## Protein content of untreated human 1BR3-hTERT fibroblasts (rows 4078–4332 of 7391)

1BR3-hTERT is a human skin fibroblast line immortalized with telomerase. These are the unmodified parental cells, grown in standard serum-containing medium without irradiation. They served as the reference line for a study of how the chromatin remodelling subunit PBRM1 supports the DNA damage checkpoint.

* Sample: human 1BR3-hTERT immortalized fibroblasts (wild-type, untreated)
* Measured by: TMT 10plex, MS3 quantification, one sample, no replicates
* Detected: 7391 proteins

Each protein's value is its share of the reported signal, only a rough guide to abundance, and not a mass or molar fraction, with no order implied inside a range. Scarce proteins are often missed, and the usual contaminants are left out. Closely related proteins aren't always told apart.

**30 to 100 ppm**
ABI1 (Abl interactor 1); ADCY9 (Adenylate cyclase type 9); AGO1 (Protein argonaute-1); AGO2 (Protein argonaute-2); AGPAT3 (1-acyl-sn-glycerol-3-phosphate acyltransferase gamma); AGPAT5 (1-acyl-sn-glycerol-3-phosphate acyltransferase epsilon); ALKBH5 (RNA demethylase ALKBH5); ANKRD54 (Ankyrin repeat domain-containing protein 54); APAF1 (Apoptotic protease-activating factor 1); APTX (Aprataxin); ASMTL (Probable bifunctional dTTP/UTP pyrophosphatase/methyltransferase protein); ASPM (Abnormal spindle-like microcephaly-associated protein); ATG4B (Cysteine protease ATG4B); ATL2 (Atlastin-2); ATP6V0A2 (V-type proton ATPase 116 kDa subunit a 2); ATP9A (Probable phospholipid-transporting ATPase IIA); B4GALT1 (Beta-1,4-galactosyltransferase 1); BABAM1 (BRISC and BRCA1-A complex member 1); BAK1 (Bcl-2 homologous antagonist/killer); BAZ2A (Bromodomain adjacent to zinc finger domain protein 2A); BPGM (Bisphosphoglycerate mutase).
BRD3 (Bromodomain-containing protein 3); BRDT (Bromodomain testis-specific protein); BROX (BRO1 domain-containing protein BROX); BSDC1 (BSD domain-containing protein 1); C1orf52 (UPF0690 protein C1orf52); C2CD5 (C2 domain-containing protein 5); C3orf38 (Uncharacterized protein C3orf38); C4A (Complement C4-A); CAMK1 (Calcium/calmodulin-dependent protein kinase type 1); CAMSAP1 (Calmodulin-regulated spectrin-associated protein 1); CCDC59 (Thyroid transcription factor 1-associated protein 26); CCDC90B (Coiled-coil domain-containing protein 90B, mitochondrial); CCNA2 (Cyclin-A2); CD276 (CD276 antigen); CDH6 (Cadherin-6); CDK13 (Cyclin-dependent kinase 13); CDK5 (Cyclin-dependent kinase 5); CDKN2AIPNL (CDKN2AIP N-terminal-like protein); CERS5 (Ceramide synthase 5); CFAP36 (Cilia- and flagella-associated protein 36); CHD2 (Chromodomain-helicase-DNA-binding protein 2).
CHPF (Chondroitin sulfate synthase 2); CKAP2L (Cytoskeleton-associated protein 2-like); CMC2 (COX assembly mitochondrial protein 2 homolog); COMMD9 (COMM domain-containing protein 9); COPS7B (COP9 signalosome complex subunit 7b); COX16 (Cytochrome c oxidase assembly protein COX16 homolog, mitochondrial); COX17 (Cytochrome c oxidase copper chaperone); COX7A2 (Cytochrome c oxidase subunit 7A2, mitochondrial); CRELD1 (Protein disulfide isomerase CRELD1); CRLF3 (Cytokine receptor-like factor 3); CTSZ (Cathepsin Z); CWC15 (Spliceosome-associated protein CWC15 homolog); DAD1 (Dolichyl-diphosphooligosaccharide--protein glycosyltransferase subunit DAD1); DBT (Lipoamide acyltransferase component of branched-chain alpha-keto acid dehydrogenase complex, mitochondrial); DCAF6 (DDB1- and CUL4-associated factor 6); DCAF7 (DDB1- and CUL4-associated factor 7); DCAKD (Dephospho-CoA kinase domain-containing protein); DCP1B (mRNA-decapping enzyme 1B); DCUN1D5 (DCN1-like protein 5); DHRS4 (Dehydrogenase/reductase SDR family member 4); DMXL2 (DmX-like protein 2).
ECD (Protein ecdysoneless homolog); EHHADH (Peroxisomal bifunctional enzyme); EHMT2 (Histone-lysine N-methyltransferase EHMT2); EIF4A2 (Eukaryotic initiation factor 4A-II); EMC2 (ER membrane protein complex subunit 2); EMC4 (ER membrane protein complex subunit 4); EOGT (EGF domain-specific O-linked N-acetylglucosamine transferase); EP300 (Histone acetyltransferase p300); ERI1 (3'-5' exoribonuclease 1); ERMP1 (Endoplasmic reticulum metallopeptidase 1); EVI5 (Ecotropic viral integration site 5 protein homolog); FAM180A (Protein FAM180A); FARS2 (Phenylalanine--tRNA ligase, mitochondrial); FBXO22 (F-box only protein 22); FBXO28 (F-box only protein 28); FEM1B (Protein fem-1 homolog B); FGD4 (FYVE, RhoGEF and PH domain-containing protein 4); FTSJ1 (tRNA (cytidine(32)/guanosine(34)-2'-O)-methyltransferase); FUT11 (GDP-fucose protein O-fucosyltransferase 4); FYTTD1 (UAP56-interacting factor); GEMIN2 (Gem-associated protein 2).
GLIPR2 (Golgi-associated plant pathogenesis-related protein 1); GLT8D1 (Glycosyltransferase 8 domain-containing protein 1); GNPTAB (N-acetylglucosamine-1-phosphotransferase subunits alpha/beta); GOLGA7 (Golgin subfamily A member 7); GOLT1B (Vesicle transport protein GOT1B); GRK2 (Beta-adrenergic receptor kinase 1); GSDMD (Gasdermin-D); GSTZ1 (Maleylacetoacetate isomerase); GTF2H2 (General transcription factor IIH subunit 2); GULP1 (PTB domain-containing engulfment adapter protein 1); HAUS1 (HAUS augmin-like complex subunit 1); HDAC3 (Histone deacetylase 3); HDDC2 (5'-deoxynucleotidase HDDC2); HLA-E (HLA class I histocompatibility antigen, alpha chain E); HMG20A (High mobility group protein 20A); HMGN4 (High mobility group nucleosome-binding domain-containing protein 4); HMOX1 (Heme oxygenase 1); HOOK2 (Protein Hook homolog 2); IFFO2 (Intermediate filament family orphan 2); IFRD2 (Interferon-related developmental regulator 2); IMPACT (Protein IMPACT).
INO80 (Chromatin-remodeling ATPase INO80); INPP1 (Inositol polyphosphate 1-phosphatase); INTS13 (Integrator complex subunit 13); INTS5 (Integrator complex subunit 5); IRF2 (Interferon regulatory factor 2); KCMF1 (E3 ubiquitin-protein ligase KCMF1); KEAP1 (Kelch-like ECH-associated protein 1); KIAA1671 (Uncharacterized protein KIAA1671); KIAA2013 (Uncharacterized protein KIAA2013); L3MBTL3 (Lethal(3)malignant brain tumor-like protein 3); LOXL3 (Lysyl oxidase homolog 3); LPCAT3 (Lysophospholipid acyltransferase 5); LTBR (Tumor necrosis factor receptor superfamily member 3); LZTR1 (Leucine-zipper-like transcriptional regulator 1); MAD2L1 (Mitotic spindle assembly checkpoint protein MAD2A); MAGI1 (Membrane-associated guanylate kinase, WW and PDZ domain-containing protein 1); MAN1A1 (Mannosyl-oligosaccharide 1,2-alpha-mannosidase IA); MAP2 (Microtubule-associated protein 2); MED1 (Mediator of RNA polymerase II transcription subunit 1); MED13L (Mediator of RNA polymerase II transcription subunit 13-like); MED23 (Mediator of RNA polymerase II transcription subunit 23).
MED27 (Mediator of RNA polymerase II transcription subunit 27); MED4 (Mediator of RNA polymerase II transcription subunit 4); METTL16 (RNA N(6)-adenosine-methyltransferase METTL16); METTL2B (tRNA N(3)-cytidine methyltransferase METTL2B); MFSD10 (Major facilitator superfamily domain-containing protein 10); MIDEAS (Mitotic deacetylase-associated SANT domain protein); MIS12 (Protein MIS12 homolog); MOB4 (MOB-like protein phocein); MOCS3 (Adenylyltransferase and sulfurtransferase MOCS3); MPZL1 (Myelin protein zero-like protein 1); MRPL30 (Large ribosomal subunit protein uL30m); MRPL54 (Large ribosomal subunit protein mL54); MRTFB (Myocardin-related transcription factor B); MTMR1 (Phosphatidylinositol-3-phosphate phosphatase MTMR1); MYD88 (Myeloid differentiation primary response protein MyD88); N4BP1 (NEDD4-binding protein 1); NCS1 (Neuronal calcium sensor 1); NDC1 (Nucleoporin NDC1); NDUFA6 (NADH dehydrogenase [ubiquinone] 1 alpha subcomplex subunit 6); NDUFC1 (NADH dehydrogenase [ubiquinone] 1 subunit C1, mitochondrial); NDUFS7 (NADH dehydrogenase [ubiquinone] iron-sulfur protein 7, mitochondrial).
NFX1 (Transcriptional repressor NF-X1); NFYB (Nuclear transcription factor Y subunit beta); NKAP (NF-kappa-B-activating protein); NRBF2 (Nuclear receptor-binding factor 2); NSMAF (Protein FAN); OPHN1 (Oligophrenin-1); PAM16 (Mitochondrial import inner membrane translocase subunit TIM16); PCCB (Propionyl-CoA carboxylase beta chain, mitochondrial); PDXK (Pyridoxal kinase); PDZD11 (PDZ domain-containing protein 11); PHF14 (PHD finger protein 14); PHF23 (PHD finger protein 23); PISD (Phosphatidylserine decarboxylase proenzyme, mitochondrial); PLA2G15 (Lysosomal phospholipase A and acyltransferase); POLRMT (DNA-directed RNA polymerase, mitochondrial); PPP1CA (Serine/threonine-protein phosphatase PP1-alpha catalytic subunit); PPP1CC (Serine/threonine-protein phosphatase PP1-gamma catalytic subunit); PPP2CA (Serine/threonine-protein phosphatase 2A catalytic subunit alpha isoform); PPP2R5C (Serine/threonine-protein phosphatase 2A 56 kDa regulatory subunit gamma isoform); PRKCI (Protein kinase C iota type); PRKG1 (cGMP-dependent protein kinase 1).
PROCR (Endothelial protein C receptor); PRPF38A (Pre-mRNA-splicing factor 38A); PSEN1 (Presenilin-1); PTGR2 (Prostaglandin reductase 2); PTPN13 (Tyrosine-protein phosphatase non-receptor type 13); RAB33B (Ras-related protein Rab-33B); RANBP9 (Ran-binding protein 9); RASAL2 (Ras GTPase-activating protein nGAP); RAVER1 (Ribonucleoprotein PTB-binding 1); RBFOX2 (RNA binding protein fox-1 homolog 2); RBMS2 (RNA-binding motif, single-stranded-interacting protein 2); RBPMS (RNA-binding protein with multiple splicing); RGPD5 (RANBP2-like and GRIP domain-containing protein 5/6); RING1 (E3 ubiquitin-protein ligase RING1); RSRC1 (Serine/Arginine-related protein 53); RSRC2 (Arginine/serine-rich coiled-coil protein 2); RUSF1 (RUS family member 1); SCARF2 (Scavenger receptor class F member 2); SCLT1 (Sodium channel and clathrin linker 1); SCML2 (Sex comb on midleg-like protein 2); SDCCAG8 (Serologically defined colon cancer antigen 8).
SEC14L1 (SEC14-like protein 1); SELENBP1 (Methanethiol oxidase); SELENOF (Selenoprotein F); SELENOH (Selenoprotein H); SHARPIN (Sharpin); SHMT1 (Serine hydroxymethyltransferase, cytosolic); SLBP (Histone RNA hairpin-binding protein); SLC12A9 (Solute carrier family 12 member 9); SLC44A1 (Choline transporter-like protein 1); SNCA (Alpha-synuclein); SNUPN (Snurportin-1); SNX11 (Sorting nexin-11); SNX15 (Sorting nexin-15); SNX18 (Sorting nexin-18); SPAG5 (Sperm-associated antigen 5); SPRYD4 (SPRY domain-containing protein 4); SSNA1 (Microtubule nucleation factor SSNA1); STEAP1 (STEAP1 protein); STX2 (Syntaxin-2); TAOK2 (Serine/threonine-protein kinase TAO2); TARBP2 (RISC-loading complex subunit TARBP2).
TBCK (TBC domain-containing protein kinase-like protein); TCP11L1 (T-complex protein 11-like protein 1); TFB1M (Dimethyladenosine transferase 1, mitochondrial); THY1 (Thy-1 membrane glycoprotein); TLK2 (Serine/threonine-protein kinase tousled-like 2); TM9SF1 (Transmembrane 9 superfamily member 1); TMCO3 (Transmembrane and coiled-coil domain-containing protein 3); TMED4 (Transmembrane emp24 domain-containing protein 4); TMEM50A (Transmembrane protein 50A); TOMM22 (Mitochondrial import receptor subunit TOM22 homolog); TOX4 (TOX high mobility group box family member 4); TP53RK (EKC/KEOPS complex subunit TP53RK); TRAF2 (TNF receptor-associated factor 2); TRAFD1 (TRAF-type zinc finger domain-containing protein 1); TRAPPC11 (Trafficking protein particle complex subunit 11); TRAPPC3 (Trafficking protein particle complex subunit 3); TRIM24 (Transcription intermediary factor 1-alpha); TRIM59 (Tripartite motif-containing protein 59); TRNT1 (CCA tRNA nucleotidyltransferase 1, mitochondrial); TSC1 (Hamartin); TSSC4 (U5 small nuclear ribonucleoprotein TSSC4).
TTC17 (Tetratricopeptide repeat protein 17); UBAC1 (Ubiquitin-associated domain-containing protein 1); UBE2S (Ubiquitin-conjugating enzyme E2 S); UBE2V2 (Ubiquitin-conjugating enzyme E2 variant 2); UEVLD (Ubiquitin-conjugating enzyme E2 variant 3); USP32 (Ubiquitin carboxyl-terminal hydrolase 32); VMA21 (Vacuolar ATPase assembly integral membrane protein VMA21); VTI1A (Vesicle transport through interaction with t-SNAREs homolog 1A); WASH2P (WAS protein family homolog 2); WASHC3 (WASH complex subunit 3); WDR74 (WD repeat-containing protein 74); WDR81 (WD repeat-containing protein 81); YIF1A (Protein YIF1A); YIPF3 (Protein YIPF3); YIPF5 (Protein YIPF5); YTHDF1 (YTH domain-containing family protein 1); ZBTB21 (Zinc finger and BTB domain-containing protein 21); ZEB2 (Zinc finger E-box-binding homeobox 2); ZNF148 (Zinc finger protein 148); ZNF20 (Zinc finger protein 20); ZNF281 (Zinc finger protein 281).
ZNF346 (Zinc finger protein 346); ZWINT (Outer kinetochore KNL1 complex subunit ZWINT); ZYG11B (Protein zyg-11 homolog B).